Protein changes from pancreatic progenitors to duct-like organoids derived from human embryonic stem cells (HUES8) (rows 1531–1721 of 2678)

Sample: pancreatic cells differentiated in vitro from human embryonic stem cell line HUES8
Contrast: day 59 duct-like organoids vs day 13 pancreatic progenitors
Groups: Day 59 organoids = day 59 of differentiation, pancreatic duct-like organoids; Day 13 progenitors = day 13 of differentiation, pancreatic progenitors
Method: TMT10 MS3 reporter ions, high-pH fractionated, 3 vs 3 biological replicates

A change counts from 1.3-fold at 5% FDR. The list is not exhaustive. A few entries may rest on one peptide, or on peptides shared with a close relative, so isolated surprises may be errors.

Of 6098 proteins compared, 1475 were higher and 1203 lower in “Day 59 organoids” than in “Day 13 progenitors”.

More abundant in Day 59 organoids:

| gene | accession | name | fold change |
| --- | --- | --- | --- |
| MRPL46 | Q9H2W6 | Large ribosomal subunit protein mL46 | 1.6-fold |
| CNTRL | Q7Z7A1 | Centriolin | 1.6-fold |
| NDUFA8 | P51970 | NADH dehydrogenase [ubiquinone] 1 alpha subcomplex subunit 8 | 1.6-fold |
| NUDT12 | Q9BQG2 | NAD-capped RNA hydrolase NUDT12 | 1.6-fold |
| ALDH1B1 | P30837 | Aldehyde dehydrogenase X, mitochondrial | 1.6-fold |
| MRM1 | Q6IN84 | rRNA methyltransferase 1, mitochondrial | 1.6-fold |
| VAMP8 | Q9BV40 | Vesicle-associated membrane protein 8 | 1.6-fold |
| PEG10 | Q86TG7 | Retrotransposon-derived protein PEG10 | 1.6-fold |
| DCXR | Q7Z4W1 | L-xylulose reductase | 1.6-fold |
| RNF121 | Q9H920 | E3 ubiquitin ligase RNF121 | 1.6-fold |
| SFXN1 | Q9H9B4 | Sideroflexin-1 | 1.6-fold |
| ETNK1 | Q9HBU6 | Ethanolamine kinase 1 | 1.6-fold |
| LRP1 | Q07954 | Prolow-density lipoprotein receptor-related protein 1 | 1.6-fold |
| ABI1 | Q8IZP0 | Abl interactor 1 | 1.6-fold |
| PDGFRB | P09619 | Platelet-derived growth factor receptor beta | 1.6-fold |
| AHNAK | Q09666 | Neuroblast differentiation-associated protein AHNAK | 1.6-fold |
| BAIAP2L1 | Q9UHR4 | BAR/IMD domain-containing adapter protein 2-like 1 | 1.6-fold |
| PSMD5 | Q16401 | 26S proteasome non-ATPase regulatory subunit 5 | 1.6-fold |
| ATP13A3 | Q9H7F0 | Polyamine-transporting ATPase 13A3 | 1.6-fold |
| NAALADL2 | Q58DX5 | Inactive N-acetylated-alpha-linked acidic dipeptidase-like protein 2 | 1.6-fold |
| MTRR | Q9UBK8 | Methionine synthase reductase | 1.6-fold |
| BGN | P21810 | Biglycan | 1.6-fold |
| ARL1 | P40616 | ADP-ribosylation factor-like protein 1 | 1.6-fold |
| COG2 | Q14746 | Conserved oligomeric Golgi complex subunit 2 | 1.6-fold |
| BPNT1 | O95861 | 3'(2'),5'-bisphosphate nucleotidase 1 | 1.6-fold |
| TOLLIP | Q9H0E2 | Toll-interacting protein | 1.6-fold |
| SCRN3 | Q0VDG4 | Secernin-3 | 1.6-fold |
| CYB5B | O43169 | Cytochrome b5 type B | 1.6-fold |
| SURF4 | O15260 | Surfeit locus protein 4 | 1.6-fold |
| SLC25A1 | P53007 | Tricarboxylate transport protein, mitochondrial | 1.6-fold |
| MICAL2 | O94851 | [F-actin]-monooxygenase MICAL2 | 1.6-fold |
| NDUFB11 | Q9NX14 | NADH dehydrogenase [ubiquinone] 1 beta subcomplex subunit 11, mitochondrial | 1.6-fold |
| G6PD | P11413 | Glucose-6-phosphate 1-dehydrogenase | 1.6-fold |
| HM13 | Q8TCT9 | Signal peptide peptidase | 1.6-fold |
| NDUFC2 | O95298 | NADH dehydrogenase [ubiquinone] 1 subunit C2 | 1.6-fold |
| C14orf1 | C14orf1 |  | 1.6-fold |
| ATP5H | ATP5H |  | 1.6-fold |
| PIK3CB | P42338 | Phosphatidylinositol 4,5-bisphosphate 3-kinase catalytic subunit beta isoform | 1.6-fold |
| ETFA | P13804 | Electron transfer flavoprotein subunit alpha, mitochondrial | 1.6-fold |
| D2HGDH | Q8N465 | D-2-hydroxyglutarate dehydrogenase, mitochondrial | 1.6-fold |
| GNPNAT1 | Q96EK6 | Glucosamine 6-phosphate N-acetyltransferase | 1.6-fold |
| GSS | P48637 | Glutathione synthetase | 1.6-fold |
| GARS | GARS |  | 1.6-fold |
| ACBD3 | Q9H3P7 | Golgi resident protein GCP60 | 1.6-fold |
| LMAN2 | Q12907 | Vesicular integral-membrane protein VIP36 | 1.6-fold |
| SLC30A1 | Q9Y6M5 | Proton-coupled zinc antiporter SLC30A1 | 1.6-fold |
| TBC1D10A | Q9BXI6 | TBC1 domain family member 10A | 1.6-fold |
| NDUFA13 | Q9P0J0 | NADH dehydrogenase [ubiquinone] 1 alpha subcomplex subunit 13 | 1.6-fold |
| STAP2 | Q9UGK3 | Signal-transducing adaptor protein 2 | 1.6-fold |
| TXNRD1 | Q16881 | Thioredoxin reductase 1, cytoplasmic | 1.6-fold |
| PYCR2 | Q96C36 | Pyrroline-5-carboxylate reductase 2 | 1.6-fold |
| HSCB | Q8IWL3 | Iron-sulfur cluster co-chaperone protein HscB | 1.6-fold |
| OVCA2 | Q8WZ82 | Esterase OVCA2 | 1.6-fold |
| UQCRQ | O14949 | Cytochrome b-c1 complex subunit 8 | 1.6-fold |
| CLPTM1L | Q96KA5 | Lipid scramblase CLPTM1L | 1.6-fold |
| MRPS12 | O15235 | Small ribosomal subunit protein uS12m | 1.6-fold |
| GMPR2 | Q9P2T1 | GMP reductase 2 | 1.6-fold |
| PMM2 | O15305 | Phosphomannomutase 2 | 1.6-fold |
| TXN | P10599 | Thioredoxin | 1.6-fold |
| NDUFB5 | O43674 | NADH dehydrogenase [ubiquinone] 1 beta subcomplex subunit 5, mitochondrial | 1.6-fold |
| FABP5 | Q01469 | Fatty acid-binding protein 5 | 1.6-fold |
| CLINT1 | Q14677 | Clathrin interactor 1 | 1.6-fold |
| B4GALT4 | O60513 | Beta-1,4-galactosyltransferase 4 | 1.6-fold |
| IQGAP1 | P46940 | Ras GTPase-activating-like protein IQGAP1 | 1.6-fold |
| NARS | NARS |  | 1.6-fold |
| TNKS1BP1 | Q9C0C2 | 182 kDa tankyrase-1-binding protein | 1.6-fold |
| DOHH | Q9BU89 | Deoxyhypusine hydroxylase | 1.6-fold |
| ESRP2 | Q9H6T0 | Epithelial splicing regulatory protein 2 | 1.6-fold |
| DFNA5 | DFNA5 |  | 1.6-fold |
| NEU1 | Q99519 | Sialidase-1 | 1.6-fold |
| NDUFB10 | O96000 | NADH dehydrogenase [ubiquinone] 1 beta subcomplex subunit 10 | 1.6-fold |
| NDUFB3 | O43676 | NADH dehydrogenase [ubiquinone] 1 beta subcomplex subunit 3 | 1.6-fold |
| ACYP2 | P14621 | Acylphosphatase-2 | 1.6-fold |
| P4HA1 | P13674 | Prolyl 4-hydroxylase subunit alpha-1 | 1.6-fold |
| FGD4 | Q96M96 | FYVE, RhoGEF and PH domain-containing protein 4 | 1.6-fold |
| KDSR | Q06136 | 3-ketodihydrosphingosine reductase | 1.6-fold |
| METAP1 | P53582 | Methionine aminopeptidase 1 | 1.6-fold |
| M6PR | P20645 | Cation-dependent mannose-6-phosphate receptor | 1.6-fold |
| STK11IP | Q8N1F8 | Serine/threonine-protein kinase 11-interacting protein | 1.6-fold |
| SPTBN1 | Q01082 | Spectrin beta chain, non-erythrocytic 1 | 1.6-fold |
| HCCS | P53701 | Holocytochrome c-type synthase | 1.6-fold |
| RAB12 | Q6IQ22 | Ras-related protein Rab-12 | 1.6-fold |
| TP53 | P04637 | Cellular tumor antigen p53 | 1.6-fold |
| MAGT1 | Q9H0U3 | Dolichyl-diphosphooligosaccharide--protein glycosyltransferase subunit MAGT1 | 1.6-fold |
| VWA8 | A3KMH1 | von Willebrand factor A domain-containing protein 8 | 1.6-fold |
| CXADR | P78310 | Coxsackievirus and adenovirus receptor | 1.6-fold |
| SELS | SELS |  | 1.6-fold |
| TXN2 | Q99757 | Thioredoxin, mitochondrial | 1.6-fold |
| GALNT7 | Q86SF2 | N-acetylgalactosaminyltransferase 7 | 1.6-fold |
| ERP44 | Q9BS26 | Endoplasmic reticulum resident protein 44 | 1.6-fold |
| FDXR | P22570 | NADPH:adrenodoxin oxidoreductase, mitochondrial | 1.6-fold |
| MGST2 | Q99735 | Microsomal glutathione S-transferase 2 | 1.6-fold |
| AP1S1 | P61966 | AP-1 complex subunit sigma-1A | 1.6-fold |
| PM20D2 | Q8IYS1 | Xaa-Arg dipeptidase | 1.6-fold |
| EIF2D | P41214 | Eukaryotic translation initiation factor 2D | 1.6-fold |
| ACAD10 | Q6JQN1 | Acyl-CoA dehydrogenase family member 10 | 1.6-fold |

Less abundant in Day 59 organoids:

| symbol | accession | name | fold change |
| --- | --- | --- | --- |
| POLD2 | P49005 | DNA polymerase delta subunit 2 | 1.4-fold |
| CCDC124 | Q96CT7 | Coiled-coil domain-containing protein 124 | 1.4-fold |
| RAB23 | Q9ULC3 | Ras-related protein Rab-23 | 1.4-fold |
| ACTL6A | O96019 | Actin-like protein 6A | 1.4-fold |
| USP22 | Q9UPT9 | Ubiquitin carboxyl-terminal hydrolase 22 | 1.4-fold |
| PDCL | Q13371 | Phosducin-like protein | 1.4-fold |
| UHRF1 | Q96T88 | E3 ubiquitin-protein ligase UHRF1 | 1.4-fold |
| DDX58 | DDX58 |  | 1.4-fold |
| FLYWCH2 | Q96CP2 | FLYWCH family member 2 | 1.4-fold |
| SMCHD1 | A6NHR9 | Structural maintenance of chromosomes flexible hinge domain-containing protein 1 | 1.4-fold |
| KDM3B | Q7LBC6 | Lysine-specific demethylase 3B | 1.4-fold |
| CDK2 | P24941 | Cyclin-dependent kinase 2 | 1.4-fold |
| API5 | Q9BZZ5 | Apoptosis inhibitor 5 | 1.4-fold |
| TH1L | TH1L |  | 1.4-fold |
| SERINC5 | Q86VE9 | Serine incorporator 5 | 1.4-fold |
| C7orf50 | C7orf50 |  | 1.4-fold |
| SRSF4 | Q08170 | Serine/arginine-rich splicing factor 4 | 1.4-fold |
| FAM64A | FAM64A |  | 1.4-fold |
| TUBB4B | P68371 | Tubulin beta-4B chain | 1.4-fold |
| DLGAP4 | Q9Y2H0 | Disks large-associated protein 4 | 1.4-fold |
| FAF1 | Q9UNN5 | FAS-associated factor 1 | 1.4-fold |
| TCEB3 | TCEB3 |  | 1.4-fold |
| ZYX | Q15942 | Zyxin | 1.4-fold |
| PPT2 | Q9UMR5 | Lysosomal thioesterase PPT2 | 1.4-fold |
| IREB2 | P48200 | Iron-responsive element-binding protein 2 | 1.4-fold |
| RBM28 | Q9NW13 | RNA-binding protein 28 | 1.4-fold |
| ZNF451 | Q9Y4E5 | E3 SUMO-protein ligase ZNF451 | 1.4-fold |
| NCOA5 | Q9HCD5 | Nuclear receptor coactivator 5 | 1.4-fold |
| CMTR1 | Q8N1G2 | Cap-specific mRNA (nucleoside-2'-O-)-methyltransferase 1 | 1.4-fold |
| ZC3H11A | O75152 | Zinc finger CCCH domain-containing protein 11A | 1.4-fold |
| RBM8A | Q9Y5S9 | RNA-binding protein 8A | 1.4-fold |
| PLOD3 | O60568 | Multifunctional procollagen lysine hydroxylase and glycosyltransferase LH3 | 1.4-fold |
| TK1 | P04183 | Thymidine kinase, cytosolic | 1.4-fold |
| COLGALT1 | Q8NBJ5 | Procollagen galactosyltransferase 1 | 1.4-fold |
| GTPBP1 | O00178 | GTP-binding protein 1 | 1.4-fold |
| TGFB1 | P01137 | Transforming growth factor beta-1 proprotein | 1.4-fold |
| ZNF207 | O43670 | BUB3-interacting and GLEBS motif-containing protein ZNF207 | 1.4-fold |
| SRPK2 | P78362 | SRSF protein kinase 2 | 1.4-fold |
| PAFAH1B3 | Q15102 | Platelet-activating factor acetylhydrolase IB subunit alpha1 | 1.4-fold |
| FUNDC2 | Q9BWH2 | FUN14 domain-containing protein 2 | 1.4-fold |
| RUFY3 | Q7L099 | Protein RUFY3 | 1.4-fold |
| IFT81 | Q8WYA0 | Intraflagellar transport protein 81 homolog | 1.4-fold |
| EXOSC8 | Q96B26 | Exosome complex component RRP43 | 1.4-fold |
| B3GAT3 | O94766 | Galactosylgalactosylxylosylprotein 3-beta-glucuronosyltransferase 3 | 1.4-fold |
| HINT1 | P49773 | Adenosine 5'-monophosphoramidase HINT1 | 1.4-fold |
| SBNO1 | A3KN83 | Protein strawberry notch homolog 1 | 1.4-fold |
| RNF20 | Q5VTR2 | E3 ubiquitin-protein ligase BRE1A | 1.4-fold |
| NR2F2 | P24468 | COUP transcription factor 2 | 1.4-fold |
| WFDC2 | Q14508 | WAP four-disulfide core domain protein 2 | 1.4-fold |
| DYNLT1 | P63172 | Dynein light chain Tctex-type 1 | 1.4-fold |
| ARGLU1 | Q9NWB6 | Arginine and glutamate-rich protein 1 | 1.4-fold |
| SUDS3 | Q9H7L9 | Sin3 histone deacetylase corepressor complex component SDS3 | 1.4-fold |
| PDCD2L | Q9BRP1 | Programmed cell death protein 2-like | 1.4-fold |
| RALY | Q9UKM9 | RNA-binding protein Raly | 1.4-fold |
| MKL2 | MKL2 |  | 1.4-fold |
| RLF | Q13129 | Zinc finger protein Rlf | 1.4-fold |
| IGF2BP1 | Q9NZI8 | Insulin-like growth factor 2 mRNA-binding protein 1 | 1.4-fold |
| SMC1A | Q14683 | Structural maintenance of chromosomes protein 1A | 1.4-fold |
| DNAJA1 | P31689 | DnaJ homolog subfamily A member 1 | 1.4-fold |
| TLN2 | Q9Y4G6 | Talin-2 | 1.4-fold |
| RCOR3 | Q9P2K3 | REST corepressor 3 | 1.4-fold |
| YTHDF2 | Q9Y5A9 | YTH domain-containing family protein 2 | 1.4-fold |
| MPHOSPH6 | Q99547 | M-phase phosphoprotein 6 | 1.4-fold |
| TRAFD1 | O14545 | TRAF-type zinc finger domain-containing protein 1 | 1.4-fold |
| ERCC6L | Q2NKX8 | DNA excision repair protein ERCC-6-like | 1.4-fold |
| FOXP1 | Q9H334 | Forkhead box protein P1 | 1.4-fold |
| RALGAPA1 | Q6GYQ0 | Ral GTPase-activating protein subunit alpha-1 | 1.4-fold |
| DFFB | O76075 | DNA fragmentation factor subunit beta | 1.4-fold |
| F3 | P13726 | Tissue factor | 1.4-fold |
| CMIP | Q8IY22 | C-Maf-inducing protein | 1.4-fold |
| STYX | Q8WUJ0 | Serine/threonine/tyrosine-interacting protein | 1.4-fold |
| HNRNPH1 | P31943 | Heterogeneous nuclear ribonucleoprotein H | 1.4-fold |
| BTBD2 | Q9BX70 | BTB/POZ domain-containing protein 2 | 1.4-fold |
| CHAF1B | Q13112 | Chromatin assembly factor 1 subunit B | 1.4-fold |
| SF3A1 | Q15459 | Splicing factor 3A subunit 1 | 1.4-fold |
| LEO1 | Q8WVC0 | RNA polymerase-associated protein LEO1 | 1.4-fold |
| CTBP2 | P56545 | C-terminal-binding protein 2 | 1.4-fold |
| RAB13 | P51153 | Ras-related protein Rab-13 | 1.4-fold |
| ATRX | P46100 | Transcriptional regulator ATRX | 1.4-fold |
| PAWR | Q96IZ0 | PRKC apoptosis WT1 regulator protein | 1.4-fold |
| RSRC2 | Q7L4I2 | Arginine/serine-rich coiled-coil protein 2 | 1.4-fold |
| UBE2R2 | Q712K3 | Ubiquitin-conjugating enzyme E2 R2 | 1.4-fold |
| POLE3 | Q9NRF9 | DNA polymerase epsilon subunit 3 | 1.4-fold |
| CCDC97 | Q96F63 | Coiled-coil domain-containing protein 97 | 1.4-fold |
| MLLT4 | MLLT4 |  | 1.4-fold |
| KHDRBS1 | Q07666 | KH domain-containing, RNA-binding, signal transduction-associated protein 1 | 1.4-fold |
| PPWD1 | Q96BP3 | Peptidylprolyl isomerase domain and WD repeat-containing protein 1 | 1.4-fold |
| WWC3 | Q9ULE0 | Protein WWC3 | 1.4-fold |
| HNRNPL | P14866 | Heterogeneous nuclear ribonucleoprotein L | 1.4-fold |
| PARP2 | Q9UGN5 | Poly [ADP-ribose] polymerase 2 | 1.4-fold |
| ZNF638 | Q14966 | Zinc finger protein 638 | 1.4-fold |
| LSM4 | Q9Y4Z0 | U6 snRNA-associated Sm-like protein LSm4 | 1.4-fold |
| SMU1 | Q2TAY7 | WD40 repeat-containing protein SMU1 | 1.4-fold |
| MPP5 | MPP5 |  | 1.4-fold |
| DAXX | Q9UER7 | Death domain-associated protein 6 | 1.4-fold |